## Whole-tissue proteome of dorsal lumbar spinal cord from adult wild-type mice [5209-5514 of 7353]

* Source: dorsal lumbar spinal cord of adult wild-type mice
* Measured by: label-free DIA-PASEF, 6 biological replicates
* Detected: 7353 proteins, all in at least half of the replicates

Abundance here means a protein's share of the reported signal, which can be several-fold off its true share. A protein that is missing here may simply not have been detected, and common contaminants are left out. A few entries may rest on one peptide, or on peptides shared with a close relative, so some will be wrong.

* Adcy3 [Q8VHH7] — 13 ppm
* Rnf20 [Q5DTM8] — 13 ppm
* Pcid2 [Q8BFV2] — 13 ppm
* Dnajc19 [Q9CQV7] — 13 ppm
* Nudt12 [Q9DCN1] — 13 ppm
* Dph5 [Q9CWQ0] — 13 ppm
* Lingo2 [Q3URE9] — 13 ppm
* Mtrfr [Q80VP5] — 13 ppm
* Minar1 [Q8K3V7] — 13 ppm
* Smim20 [D3Z7Q2] — 13 ppm
* Echdc3 [Q9D7J9] — 13 ppm
* Ca5b [Q9QZA0] — 13 ppm
* Nudt15 [Q8BG93] — 13 ppm
* Pdcl3 [Q8BVF2] — 13 ppm
* Disp2 [Q8CIP5] — 13 ppm
* Zpr1 [Q62384] — 13 ppm
* Larp4 [Q8BWW4] — 13 ppm
* Celsr2 [Q9R0M0] — 13 ppm
* Nrp1 [P97333] — 13 ppm
* Vezt [Q3ZK22] — 13 ppm
* Adh1 [P00329] — 13 ppm
* Rpl37 [Q9D823] — 13 ppm
* Lmf2 [Q8C3X8] — 13 ppm
* Renbp [P82343] — 13 ppm
* Ksr1 [Q61097] — 13 ppm
* Sgsm2 [Q80U12] — 13 ppm
* Myh6 [Q02566] — 13 ppm, found in 5 of 6
* Kcnc2 [Q14B80] — 13 ppm
* Vkorc1 [Q9CRC0] — 13 ppm
* Safb2 [Q80YR5] — 13 ppm
* Ephb2 [P54763] — 13 ppm
* Cdc34 [Q8CFI2] — 13 ppm
* Hmgb3 [O54879] — 13 ppm
* Dnajb5 [O89114] — 13 ppm
* Cnst [Q8CBC4] — 13 ppm
* Nmnat3 [Q99JR6] — 13 ppm
* Creld2 [Q9CYA0] — 13 ppm
* Ripor1 [Q68FE6] — 13 ppm
* Txnrd3 [Q99MD6] — 13 ppm
* Cpq [Q9WVJ3] — 13 ppm
* Tab3 [Q571K4] — 13 ppm
* Yif1b [Q9CX30] — 13 ppm
* Esam [Q925F2] — 13 ppm
* Tmeff1 [Q6PFE7] — 13 ppm
* Sdc4 [O35988] — 13 ppm
* Pltp [P55065] — 13 ppm
* Lsm1 [Q8VC85] — 13 ppm
* Arhgap12 [Q8C0D4] — 13 ppm
* Ythdf3 [Q8BYK6] — 13 ppm
* Rab5if [Q9CQT9] — 13 ppm
* Sdf2 [Q9DCT5] — 13 ppm
* Kiaa0319l [Q8K135] — 13 ppm
* Ctss [O70370] — 13 ppm
* Tenm3 [Q9WTS6] — 13 ppm
* Ngb [Q9ER97] — 13 ppm
* Traf2 [P39429] — 13 ppm
* Gpr162 [Q3UN16] — 13 ppm
* Sin3a [Q60520] — 13 ppm
* Nup133 [Q8R0G9] — 13 ppm
* Kirrel3 [Q8BR86] — 13 ppm
* Lage3 [Q9CR70] — 13 ppm
* Adarb1 [Q91ZS8] — 13 ppm
* Pik3ca [P42337] — 13 ppm
* Lrch1 [P62046] — 13 ppm
* Antkmt [Q501J2] — 13 ppm
* Mocs3 [A2BDX3] — 13 ppm
* Cyb5d2 [Q5SSH8] — 13 ppm
* Tbc1d7 [Q9D0K0] — 13 ppm
* Rps6ka4 [Q9Z2B9] — 13 ppm
* Lifr [P42703] — 13 ppm
* Pde4c [Q3UEI1] — 13 ppm
* Mtrex [Q9CZU3] — 13 ppm
* Egln1 [Q91YE3] — 13 ppm
* Fbxl17 [Q9QZN1] — 13 ppm
* Cabp1 [Q9JLK7] — 13 ppm
* S1pr5 [Q91X56] — 13 ppm
* Gstm2 [P15626] — 13 ppm
* Slc7a3 [P70423] — 13 ppm
* Syngr2 [O55101] — 13 ppm
* Supt4h1a/Supt4h1b [P63271] — 13 ppm
* Paqr6 [Q6TCG5] — 13 ppm
* Stbd1 [Q8C7E7] — 13 ppm
* Rlbp1 [Q9Z275] — 13 ppm
* Tmem151a [Q6GQT5] — 13 ppm
* Zdhhc6 [Q9CPV7] — 13 ppm
* Mgrn1 [Q9D074] — 13 ppm
* Pecr [Q99MZ7] — 13 ppm
* Hapln3 [Q80WM5] — 13 ppm
* Csrp2 [P97314] — 13 ppm
* Snn [P61807] — 13 ppm
* Wnt10a [P70701] — 13 ppm, found in 3 of 6
* Pdgfrb [P05622] — 13 ppm, found in 5 of 6
* Ppp4r3a [Q6P2K6] — 13 ppm
* Rbm10 — 13 ppm
* Vrk1 [Q80X41] — 13 ppm
* Slc49a4 [Q8BFQ6] — 13 ppm
* Creb1 [Q01147] — 13 ppm
* Pgap4 [Q91YV9] — 13 ppm
* Clcn5 [Q9WVD4] — 13 ppm
* Plekha1 [Q8BUL6] — 13 ppm
* Zdhhc14 [Q8BQQ1] — 13 ppm, found in 3 of 6
* Stk4 [Q9JI11] — 13 ppm
* Epn3 [Q91W69] — 13 ppm
* Itga3 [Q62470] — 13 ppm
* Acot8 [P58137] — 13 ppm
* Rrs1 [Q9CYH6] — 13 ppm
* Hoxb8 [P09632] — 13 ppm
* Ednrb [P48302] — 13 ppm
* Lrrc8c [Q8R502] — 13 ppm
* Engase [Q8BX80] — 13 ppm
* Rassf2 [Q8BMS9] — 13 ppm
* D6Wsu163e — 13 ppm
* Aifm2 [Q8BUE4] — 13 ppm
* Leo1 [Q5XJE5] — 13 ppm, found in 5 of 6
* Sun1 [Q9D666] — 13 ppm
* Castor2 [Q8CAB8] — 13 ppm
* Cav2 [Q9WVC3] — 13 ppm
* Xrcc6 [P23475] — 13 ppm
* Phospho2 [Q9D9M5] — 13 ppm
* Sympk [Q80X82] — 13 ppm
* Keap1 [Q9Z2X8] — 12 ppm
* Bet1 [O35623] — 12 ppm
* Foxred1 [Q3TQB2] — 12 ppm
* Aagab [Q8R2R3] — 12 ppm, found in 5 of 6
* Mdm1 [Q9D067] — 12 ppm
* Hspa14 [Q99M31] — 12 ppm
* Epha4 [Q03137] — 12 ppm
* Hacl1 [Q9QXE0] — 12 ppm
* Acsl5 [Q8JZR0] — 12 ppm
* Phkg2 [Q9DB30] — 12 ppm
* Sipa1l3 [G3X9J0] — 12 ppm
* Hgsnat [Q3UDW8] — 12 ppm
* Sorcs3 [Q8VI51] — 12 ppm
* Cog8 [Q9JJA2] — 12 ppm
* Lsp1 [P19973] — 12 ppm
* Rusc1 [Q8BG26] — 12 ppm
* Lpp [Q8BFW7] — 12 ppm
* Gusb [P12265] — 12 ppm
* St3gal6 [Q8VIB3] — 12 ppm
* Amz2 [Q400C8] — 12 ppm, found in 5 of 6
* Nup88 [Q8CEC0] — 12 ppm
* Pla2g4a [P47713] — 12 ppm
* Igf2r [Q07113] — 12 ppm
* Polr1c [P52432] — 12 ppm
* Stk38 [Q91VJ4] — 12 ppm
* Itgb4 [A2A863] — 12 ppm
* Lhfpl3 [Q9CTN8] — 12 ppm, found in 5 of 6
* Smpd2 [O70572] — 12 ppm
* Aif1 [O70200] — 12 ppm
* Slc35d3 [Q8BGF8] — 12 ppm
* Cep97 [Q9CZ62] — 12 ppm
* Dgkg [Q91WG7] — 12 ppm
* Srp9 [P49962] — 12 ppm
* Cerk [Q8K4Q7] — 12 ppm
* Chn2 [Q80XD1] — 12 ppm
* Mrpl3 [Q99N95] — 12 ppm
* Plekhf1 [Q3TB82] — 12 ppm
* Ppil3 [Q9D6L8] — 12 ppm
* Prcp [Q7TMR0] — 12 ppm
* Tacc2 [Q9JJG0] — 12 ppm
* Dnlz [Q9D113] — 12 ppm
* Chat [Q03059] — 12 ppm
* Borcs6 [Q9D6W8] — 12 ppm
* Ube2a [Q9Z255] — 12 ppm, found in 5 of 6
* Ears2 [Q9CXJ1] — 12 ppm
* Cog4 [Q8R1U1] — 12 ppm
* Serpini1 [O35684] — 12 ppm
* Myo1a/Myo1b [O88329] — 12 ppm
* Cd55 [Q61475] — 12 ppm
* Mon1a [Q6PDG8] — 12 ppm
* Apc [Q61315] — 12 ppm
* Usp19 [Q3UJD6] — 12 ppm
* Rmdn2 [Q8BSE0] — 12 ppm
* Lrrtm4 [Q80XG9] — 12 ppm
* Wdr18 [Q4VBE8] — 12 ppm
* Pdzd11 [Q9CZG9] — 12 ppm
* Agbl4 [Q09LZ8] — 12 ppm
* Xrn2 [Q9DBR1] — 12 ppm
* Mapk8ip1 [Q9WVI9] — 12 ppm
* Focad [A2AKG8] — 12 ppm
* Galns [Q571E4] — 12 ppm
* Cebpzos [Q8BTE5] — 12 ppm, found in 4 of 6
* Spata3 [Q9D9T6] — 12 ppm, found in 3 of 6
* Angel2 [Q8K1C0] — 12 ppm
* Snx33 [Q4VAA7] — 12 ppm
* Dido1 [Q8C9B9] — 12 ppm
* Cfap410 [Q8C6G1] — 12 ppm
* Cbln2 [Q8BGU2] — 12 ppm
* Kif3c [O35066] — 12 ppm
* Fbxl4 [Q8BH70] — 12 ppm
* Dhx29 [Q6PGC1] — 12 ppm
* Abcb11 [Q9QY30] — 12 ppm
* Ppcdc [Q8BZB2] — 12 ppm
* Vtn [P29788] — 12 ppm
* Shank2 [Q80Z38] — 12 ppm
* Cdh20 [Q9Z0M3] — 12 ppm
* Gpkow [Q56A08] — 12 ppm
* Ric8b [Q80XE1] — 12 ppm
* Dpf2 [Q61103] — 12 ppm
* Lemd2 [Q6DVA0] — 12 ppm
* Arhgef4 [Q7TNR9] — 12 ppm
* Ttc23l [A6H6E9] — 12 ppm, found in 4 of 6
* Oxt [P35454] — 12 ppm
* Homer2 [Q9QWW1] — 12 ppm
* Hdac3 [O88895] — 12 ppm
* Ccp110 [Q7TSH4] — 12 ppm
* Rad21 [Q61550] — 12 ppm
* Ifi35 [Q9D8C4] — 12 ppm
* Cyth3 [O08967] — 12 ppm
* Amigo1 [Q80ZD8] — 12 ppm
* Stxbp2 [Q64324] — 12 ppm
* Nfix [P70257] — 12 ppm, found in 5 of 6
* Aif1l [Q9EQX4] — 12 ppm
* Pon3 [Q62087] — 12 ppm
* Zfand6 [Q9DCH6] — 12 ppm
* Spock1 [Q62288] — 12 ppm
* Tmem259 [Q8CIV2] — 12 ppm, found in 5 of 6
* Agt [P11859] — 12 ppm
* Grin2a [P35436] — 12 ppm
* Cnot9 [Q9JKY0] — 12 ppm
* Ctnnal1 [O88327] — 12 ppm
* Ddx18 [Q8K363] — 12 ppm
* Inpp5b [Q8K337] — 12 ppm
* Plch2 [A2AP18] — 12 ppm
* Rnf31 [Q924T7] — 12 ppm
* Grwd1 [Q810D6] — 12 ppm
* Sumo3 [Q9Z172] — 12 ppm
* Nat10 [Q8K224] — 12 ppm
* Nts [Q9D3P9] — 12 ppm
* Dab2 [P98078] — 12 ppm
* Cacng4 [Q9JJV4] — 12 ppm
* Vav3 [Q9R0C8] — 12 ppm
* Swap70 [Q6A028] — 12 ppm
* Grb10 [Q60760] — 12 ppm
* Adgre5 [Q9Z0M6] — 12 ppm
* Rgs20 [Q9QZB1] — 12 ppm
* Ttbk2 [Q3UVR3] — 12 ppm
* Ret [P35546] — 12 ppm
* Scaf1 [Q5U4C3] — 12 ppm
* Thoc2 [B1AZI6] — 12 ppm
* Tmem161b [Q8C2L6] — 12 ppm
* Cacnb1 [Q8R3Z5] — 12 ppm
* Lgi4 [Q8K1S1] — 12 ppm
* Ipo11 [Q8K2V6] — 12 ppm
* Naaa [Q9D7V9] — 12 ppm
* Apoc3 [P33622] — 12 ppm
* Wnk3 [Q80XP9] — 12 ppm
* Fermt3 [Q8K1B8] — 12 ppm
* Mad1l1 [Q9WTX8] — 12 ppm
* Tnk2 [O54967] — 12 ppm
* Prkg2 [Q61410] — 12 ppm
* Kiaa1549 [Q68FD9] — 12 ppm
* Mbd2 [Q9Z2E1] — 12 ppm
* Brap [Q99MP8] — 12 ppm
* Sema4f [Q9Z123] — 12 ppm
* Cnot3 [Q8K0V4] — 12 ppm
* Grik3 [B1AS29] — 12 ppm
* Podxl [Q9R0M4] — 12 ppm
* Tmprss11c [Q1JRP2] — 12 ppm, found in 5 of 6
* Nat9 [Q3UG98] — 12 ppm
* Tmod3 [Q9JHJ0] — 12 ppm
* Tmem222 [Q8BVA2] — 12 ppm
* Bcas2 [Q9D287] — 12 ppm
* Rint1 [Q8BZ36] — 12 ppm
* Vangl2 [Q91ZD4] — 12 ppm
* Flywch1 [Q8CI03] — 12 ppm
* Ggt1 [Q60928] — 12 ppm
* Hs2st1 [Q8R3H7] — 12 ppm
* Slc12a4 [Q9JIS8] — 12 ppm
* Ada [P03958] — 12 ppm
* Mrto4 [Q9D0I8] — 12 ppm
* Slitrk5 [Q810B7] — 12 ppm
* Map2k5 [Q9WVS7] — 12 ppm
* Kcnt1 [Q6ZPR4] — 12 ppm
* Ppp1r3e [Q8BRJ4] — 12 ppm
* Tprn [A2AI08] — 12 ppm
* Polr2m [Q6P6I6] — 12 ppm
* Scn9a [Q62205] — 12 ppm
* Kctd3 [Q8BFX3] — 11 ppm
* Khnyn [Q80U38] — 11 ppm
* Vash1 [Q8C1W1] — 11 ppm
* Gtf2b [P62915] — 11 ppm
* Map3k5 [O35099] — 11 ppm
* Hrg [Q9ESB3] — 11 ppm
* Mrps18a [Q99N85] — 11 ppm
* Cracd [Q5PR69] — 11 ppm
* Serpina1c/Serpina1d/Serpina1e [Q00896] — 11 ppm
* Bloc1s4 [Q8VED2] — 11 ppm
* Dnajc21 [E9Q8D0] — 11 ppm
* Smc5 [Q8CG46] — 11 ppm
* Pycard [Q9EPB4] — 11 ppm
* Ankrd27 [Q3UMR0] — 11 ppm
* Coa6 [Q8BGD8] — 11 ppm
* Nudt8 [Q9CR24] — 11 ppm
* Efnb2 [P52800] — 11 ppm
* Vcpkmt [Q8C436] — 11 ppm
* Gng4 [P50153] — 11 ppm
* Akt2 [Q60823] — 11 ppm
* Cpsf4 [Q8BQZ5] — 11 ppm, found in 5 of 6
* Nfkb1 [P25799] — 11 ppm
* Ccdc85c [E9Q6B2] — 11 ppm
* Sfxn4 [Q925N1] — 11 ppm
* Slc35b4 [Q8CIA5] — 11 ppm, found in 5 of 6
* Ogfod1 [Q3U0K8] — 11 ppm
* Fbxo4 [Q8CHQ0] — 11 ppm
* Ythdc1 [E9Q5K9] — 11 ppm